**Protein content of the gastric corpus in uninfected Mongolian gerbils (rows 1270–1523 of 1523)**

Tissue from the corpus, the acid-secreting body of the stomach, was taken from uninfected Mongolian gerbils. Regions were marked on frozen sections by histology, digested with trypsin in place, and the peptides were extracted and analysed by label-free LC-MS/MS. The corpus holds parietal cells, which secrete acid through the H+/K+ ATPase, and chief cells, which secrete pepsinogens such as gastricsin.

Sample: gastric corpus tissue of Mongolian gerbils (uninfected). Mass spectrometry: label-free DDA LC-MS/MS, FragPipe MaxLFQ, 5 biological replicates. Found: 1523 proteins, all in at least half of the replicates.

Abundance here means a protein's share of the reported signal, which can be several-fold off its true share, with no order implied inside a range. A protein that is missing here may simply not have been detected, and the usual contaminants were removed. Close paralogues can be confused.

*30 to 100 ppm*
- Etf1, Eukaryotic peptide chain release factor subunit 1 from Rattus norvegicus
- NP_001101587.1, coatomer subunit zeta-1
- PAFAH1B1, Platelet-activating factor acetylhydrolase IB subunit beta from Felis catus
- Sec11a, Signal peptidase complex catalytic subunit SEC11A from Mus musculus
- XP_002720216.1, ribose-phosphate pyrophosphokinase 1
- XP_008826411.1, protein S100-A10
- XP_021484130.1, collagen alpha-1(XII) chain
- XP_021484836.1, host cell factor 1 isoform X1
- XP_021486526.1, sorting and assembly machinery component 50 homolog
- XP_021486767.1, mitochondrial pyruvate carrier 2
- XP_021486789.1, sorcin isoform X1
- XP_021487174.1, serine/arginine repetitive matrix protein 1 isoform X1
- XP_021487415.1, NADH dehydrogenase [ubiquinone] 1 alpha subcomplex subunit 9, mitochondrial
- XP_021487695.1, V-type proton ATPase subunit d 1 isoform X1
- XP_021488850.1, tyrosine-protein phosphatase non-receptor type 11 isoform X2
- XP_021488896.1, ras-related protein Ral-B
- XP_021489995.1, angiotensin-converting enzyme-like
- XP_021492700.1, 39S ribosomal protein L51, mitochondrial
- XP_021493153.1, tether containing UBX domain for
- XP_021493823.1, N-acetyllactosaminide beta-1,3-N-acetylglucosaminyltransferase 3
- XP_021493938.1, band 4.1-like protein 3 isoform X1
- XP_021493972.1, talin-2 isoform X2
- XP_021495151.1, stromal membrane-associated protein 2
- XP_021495526.1, aminoacylase-1 isoform X1
- XP_021495845.1, kinesin light chain 4
- XP_021496471.1, NAD-dependent malic enzyme, mitochondrial
- XP_021496499.1, cytoskeleton-associated protein 5
- XP_021496506.1, ADP-ribosylation factor
- XP_021498842.1, tubulin--tyrosine ligase-like protein 12
- XP_021499305.1, alpha-mannosidase 2 isoform X1
- XP_021499308.1, lysozyme C-2
- XP_021499684.1, afadin isoform X6
- XP_021499799.1, microtubule-associated protein 1B
- XP_021501566.1, nicotinamide phosphoribosyltransferase isoform X1
- XP_021501968.1, 5'-3' exoribonuclease 2
- XP_021504556.1, phytanoyl-CoA dioxygenase domain-containing protein 1 isoform X1
- XP_021504614.1, programmed cell death protein 4
- XP_021504663.1, plasminogen activator inhibitor 1 RNA-binding protein isoform X1
- XP_021504984.1, cell division cycle 5-like protein
- XP_021506011.1, phosphoenolpyruvate carboxykinase
- XP_021507461.1, septin-10 isoform X1
- XP_021507979.1, FACT complex subunit SPT16
- XP_021508917.1, activator of 90 kDa heat shock protein ATPase homolog 1
- XP_021508976.1, SRA stem-loop-interacting RNA-binding protein, mitochondrial
- XP_021509251.1, protein numb homolog isoform X1
- XP_021509501.1, epidermal growth factor receptor substrate 15-like 1 isoform X1
- XP_021510498.1, sulfite oxidase, mitochondrial
- XP_021510873.1, tumor susceptibility gene 101 protein
- XP_021511933.1, golgin subfamily A member 2 isoform X1
- XP_021513009.1, protein phosphatase 1 regulatory subunit 12C isoform X1
- XP_021513505.1, phospholipase A-2-activating protein
- XP_021514121.1, protein scribble homolog isoform X1
- XP_021514175.1, poly(U)-binding-splicing factor PUF60 isoform X1
- XP_021515133.1, coxsackievirus and adenovirus receptor isoform X1
- XP_021515777.1, 5'-AMP-activated protein kinase catalytic subunit alpha-1
- XP_021517424.1, golgin subfamily B member 1 isoform X1
- XP_021517621.1, V-type proton ATPase subunit H
- XP_021517921.1, mitochondrial import inner membrane translocase subunit TIM50
- XP_021518045.1, tRNA-splicing ligase RtcB homolog
- XP_021518819.1, cAMP-dependent protein kinase type II-alpha regulatory subunit
- XP_021520489.1, 1,4-alpha-glucan-branching enzyme

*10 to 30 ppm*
- NP_001020869.1, splicing factor 3A subunit 3
- NP_001102376.1, charged multivesicular body protein 2a
- NP_076467.2, Golgi phosphoprotein 3
- Ppp2r5e, Serine/threonine-protein phosphatase 2A 56 kDa regulatory subunit epsilon isoform
- XP_003497369.1, 26S proteasome regulatory subunit 6A isoform X1
- XP_005351388.1, RNA-binding protein FUS isoform X1
- XP_006993520.1, paraspeckle component 1
- XP_021481900.1, 39S ribosomal protein L15, mitochondrial
- XP_021482035.1, Golgi integral membrane protein 4 isoform X1
- XP_021482056.1, vacuolar protein sorting-associated protein 13C-like, partial
- XP_021482276.1, oxygen-dependent coproporphyrinogen-III oxidase, mitochondrial
- XP_021482489.1, kallistatin
- XP_021482534.1, methionine adenosyltransferase 2 subunit beta isoform X1
- XP_021482945.1, ankyrin-2-like, partial
- XP_021483526.1, ancient ubiquitous protein 1
- XP_021483551.1, disks large homolog 3 isoform X1
- XP_021483558.1, cation-independent mannose-6-phosphate receptor-like, partial
- XP_021483959.1, rho-associated protein kinase 2
- XP_021484081.1, oxidation resistance protein 1 isoform X1
- XP_021485069.1, la-related protein 4B, partial
- XP_021485436.1, estradiol 17-beta-dehydrogenase 8
- XP_021485454.1, eukaryotic translation initiation factor 3 subunit L, partial
- XP_021485657.1, inositol 1,4,5-trisphosphate receptor type 3
- XP_021485955.1, WD40 repeat-containing protein SMU1, partial
- XP_021486081.1, ribosomal protein S6 kinase alpha-3-like, partial
- XP_021486337.1, wolframin
- XP_021486459.1, eukaryotic translation initiation factor 4 gamma 3 isoform X1
- XP_021486471.1, endothelin-converting enzyme 1 isoform X1
- XP_021486534.1, nuclear pore complex protein Nup50
- XP_021486669.1, NHL repeat-containing protein 2
- XP_021486736.1, dnaJ homolog subfamily C member 1
- XP_021486760.1, oxysterol-binding protein-related protein 3 isoform X1
- XP_021486868.1, acyl-CoA synthetase family member 3, mitochondrial
- XP_021487368.1, serine--tRNA ligase, cytoplasmic isoform X1
- XP_021487874.1, enhancer of mRNA-decapping protein 4 isoform X1
- XP_021487932.1, serine/threonine-protein kinase N1 isoform X2
- XP_021488154.1, dnaJ homolog subfamily A member 3, mitochondrial isoform X1
- XP_021488327.1, haloacid dehalogenase-like hydrolase domain-containing 5
- XP_021488386.1, AP-1 complex subunit beta-1 isoform X1
- XP_021488436.1, mimitin, mitochondrial
- XP_021488567.1, UBX domain-containing protein 6
- XP_021488771.1, ectonucleoside triphosphate diphosphohydrolase 1
- XP_021489091.1, uroporphyrinogen decarboxylase
- XP_021489523.1, AP-2 complex subunit alpha-1 isoform X1
- XP_021489573.1, myosin-14 isoform X1
- XP_021489804.1, serine/threonine-protein kinase Nek9
- XP_021489836.1, translation initiation factor eIF-2B subunit beta
- XP_021489974.1, ATP-dependent RNA helicase DDX42
- XP_021490254.1, sepiapterin reductase
- XP_021490483.1, BTB/POZ domain-containing protein KCTD14
- XP_021490585.1, peripherin isoform X1
- XP_021490763.1, mitochondrial fission factor
- XP_021490888.1, inter-alpha-trypsin inhibitor heavy chain H1 isoform X2
- XP_021490901.1, Na(+)/H(+) exchange regulatory cofactor NHE-RF1
- XP_021490991.1, transferrin receptor protein 1
- XP_021491011.1, choline-phosphate cytidylyltransferase A isoform X1
- XP_021491066.1, peptidyl-tRNA hydrolase ICT1, mitochondrial isoform X1
- XP_021491177.1, 5'(3')-deoxyribonucleotidase, cytosolic type isoform X2
- XP_021491468.1, integrin beta-4 isoform X2
- XP_021491557.1, selenide, water dikinase 2
- XP_021491611.1, coronin-1A
- XP_021491829.1, dnaJ homolog subfamily B member 11
- XP_021492073.1, cyclin-dependent kinase 18 isoform X2
- XP_021492160.1, LIM and cysteine-rich domains protein 1
- XP_021492490.1, putative hydrolase RBBP9
- XP_021492503.1, nuclear factor 1 C-type isoform X1
- XP_021492560.1, nicalin isoform X1
- XP_021493047.1, putative sodium-coupled neutral amino acid transporter 10 isoform X1
- XP_021493200.1, rho guanine nucleotide exchange factor 7 isoform X1
- XP_021493724.1, regulator of nonsense transcripts 1 isoform X1
- XP_021493931.1, transmembrane protein 43
- XP_021494058.1, splicing factor 3B subunit 2
- XP_021494569.1, heterogeneous nuclear ribonucleoprotein A/B isoform X2
- XP_021494901.1, calcium-binding mitochondrial carrier protein Aralar1 isoform X1
- XP_021495152.1, brain-specific angiogenesis inhibitor 1-associated protein 2 isoform X1
- XP_021495204.1, COP9 signalosome complex subunit 3
- XP_021495295.1, apoptotic chromatin condensation inducer in the nucleus isoform X1
- XP_021495565.1, collagen alpha-4(VI) chain-like
- XP_021495766.1, mothers against decapentaplegic homolog 2
- XP_021495858.1, inactive tyrosine-protein kinase 7
- XP_021495944.1, kalirin isoform X1
- XP_021496257.1, regulator of microtubule dynamics protein 3
- XP_021496316.1, ADP-ribosylation factor-binding protein
- XP_021496360.1, protein NOXP20
- XP_021496501.1, mitochondrial carrier homolog 2
- XP_021496610.1, thioredoxin reductase 1, cytoplasmic isoform X1
- XP_021497476.1, ferrochelatase, mitochondrial isoform X1
- XP_021497488.1, guanidinoacetate N-methyltransferase
- XP_021497554.1, xaa-Pro dipeptidase isoform X1
- XP_021497819.1, echinoderm microtubule-associated protein-like 2 isoform X1
- XP_021498041.1, PRA1 family protein 3
- XP_021498178.1, phosphoribosylformylglycinamidine synthase
- XP_021498524.1, F-actin-uncapping protein LRRC16A isoform X1
- XP_021498781.1, C-Jun-amino-terminal kinase-interacting protein 4 isoform X5
- XP_021499439.1, transcription activator BRG1 isoform X1
- XP_021499613.1, delta(3,5)-Delta(2,4)-dienoyl-CoA isomerase, mitochondrial
- XP_021499795.1, 28S ribosomal protein S27, mitochondrial
- XP_021499817.1, serine/threonine-protein phosphatase 5
- XP_021499927.1, dnaJ homolog subfamily C member 11
- XP_021500376.1, GDP-mannose 4,6 dehydratase, partial
- XP_021500380.1, importin-5
- XP_021500795.1, D-beta-hydroxybutyrate dehydrogenase, mitochondrial
- XP_021500950.1, furin
- XP_021501204.1, serine/threonine-protein kinase MRCK beta isoform X2
- XP_021501594.1, beta-sarcoglycan
- XP_021501852.1, plakophilin-3 isoform X1
- XP_021503029.1, bcl-2-associated transcription factor 1 isoform X1
- XP_021503053.1, pleckstrin homology domain-containing family A member 7 isoform X1
- XP_021503417.1, plasminogen isoform X1
- XP_021503420.1, cation-independent mannose-6-phosphate receptor, partial
- XP_021503497.1, endonuclease
- XP_021503775.1, cingulin
- XP_021503866.1, transmembrane protein 102
- XP_021504324.1, phosphatidylinositol 4-phosphate 3-kinase C2 domain-containing subunit gamma
- XP_021504379.1, echinoderm microtubule-associated protein-like 4 isoform X1
- XP_021504446.1, prostaglandin reductase 3 isoform X1
- XP_021504935.1, casein kinase II subunit alpha
- XP_021505501.1, sideroflexin-3
- XP_021505881.1, fibulin-5 isoform X1
- XP_021506014.1, proteasome activator complex subunit 1
- XP_021506470.1, caprin-1, partial
- XP_021507127.1, phenazine biosynthesis-like domain-containing protein isoform X1
- XP_021507131.1, nucleolar RNA helicase 2
- XP_021507291.1, misshapen-like kinase 1 isoform X1
- XP_021507886.1, golgin subfamily A member 4 isoform X1
- XP_021508091.1, mitochondrial import receptor subunit TOM22 homolog
- XP_021508163.1, peptidyl-prolyl cis-trans isomerase NIMA-interacting 1
- XP_021508259.1, latent-transforming growth factor beta-binding protein 1-like
- XP_021508360.1, ARF GTPase-activating protein
- XP_021508497.1, sphingosine-1-phosphate lyase 1 isoform X1
- XP_021508730.1, xaa-Pro aminopeptidase 1 isoform X1
- XP_021508768.1, U2 snRNP-associated SURP motif-containing protein isoform X1
- XP_021508775.1, myoferlin, partial
- XP_021508889.1, UPF0317 protein C14orf159 homolog, mitochondrial
- XP_021508935.1, RNA-binding protein 47 isoform X1
- XP_021509102.1, WAS/WASL-interacting protein family member 2 isoform X1
- XP_021509531.1, 5'-nucleotidase
- XP_021509577.1, double-strand-break repair protein rad21 homolog
- XP_021509850.1, sec1 family domain-containing protein 1
- XP_021509933.1, FAS-associated factor 1
- XP_021509949.1, adenylate kinase 4, mitochondrial, partial
- XP_021510126.1, integrin alpha-V
- XP_021510454.1, extended synaptotagmin-1
- XP_021510547.1, carboxypeptidase D
- XP_021510550.1, bleomycin hydrolase
- XP_021511019.1, NEDD8-activating enzyme E1 regulatory subunit
- XP_021511440.1, ATPase family AAA domain-containing protein 3A
- XP_021511576.1, complement factor B
- XP_021512494.1, ubiquitin carboxyl-terminal hydrolase MINDY-1
- XP_021512818.1, nuclear pore complex protein Nup93 isoform X1
- XP_021513096.1, tryptophan--tRNA ligase, mitochondrial
- XP_021513412.1, von Willebrand factor A domain-containing protein 5A isoform X1
- XP_021513629.1, tripartite motif-containing protein 2-like
- XP_021513643.1, enoyl-CoA hydratase domain-containing protein 3, mitochondrial
- XP_021515145.1, nucleoprotein TPR
- XP_021515166.1, protein FAM98A
- XP_021515210.1, cell cycle control protein 50A
- XP_021515430.1, ATP-binding cassette sub-family F member 2
- XP_021515708.1, nicotinate phosphoribosyltransferase
- XP_021515822.1, integrin alpha-7 isoform X1
- XP_021515868.1, short/branched chain specific acyl-CoA dehydrogenase, mitochondrial-like, partial
- XP_021516501.1, UDP-glucose:glycoprotein glucosyltransferase 1-like, partial
- XP_021516511.1, nardilysin isoform X1
- XP_021516617.1, 26S proteasome non-ATPase regulatory subunit 5
- XP_021517069.1, ras-related protein Rab-27B
- XP_021517633.1, eukaryotic translation initiation factor 3 subunit F
- XP_021517642.1, dnaJ homolog subfamily B member 6 isoform X2
- XP_021517971.1, guanine nucleotide-binding protein
- XP_021518166.1, vacuolar protein sorting-associated protein 26B
- XP_021518327.1, dihydropyrimidinase-related protein 3-like, partial
- XP_021518341.1, protein FAM98B
- XP_021518616.1, carboxylesterase 1C-like
- XP_021519229.1, cystathionine gamma-lyase
- XP_021519328.1, epimerase family protein SDR39U1
- XP_021519337.1, E3 ubiquitin-protein ligase HUWE1 isoform X1
- XP_021519365.1, protein-L-isoaspartate(D-aspartate) O-methyltransferase isoform X1

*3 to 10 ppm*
- NP_001034117.2, beta-centractin
- XP_006992177.1, ubiquitin carboxyl-terminal hydrolase 7 isoform X1
- XP_021484664.1, dystrophin-like, partial
- XP_021485431.1, murinoglobulin-2-like, partial
- XP_021489196.1, pleckstrin homology domain-containing family D member 1
- XP_021495005.1, cytoskeleton-associated protein 5-like
- XP_021495524.1, collagen alpha-5(VI) chain isoform X1
- XP_021497252.1, casein kinase II subunit alpha' isoform X1
- XP_021497295.1, integrin alpha-3
- XP_021498133.1, CDKN2A-interacting protein isoform X1
- XP_021498702.1, unconventional myosin-Ib isoform X1
- XP_021499276.1, selenide, water dikinase 1
- XP_021499481.1, long-chain fatty acid transport protein 4
- XP_021501738.1, cytospin-A
- XP_021505057.1, CCA tRNA nucleotidyltransferase 1, mitochondrial
- XP_021517415.1, ribosomal protein S6 kinase alpha-5

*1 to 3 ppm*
- XP_021485316.1, utrophin-like, partial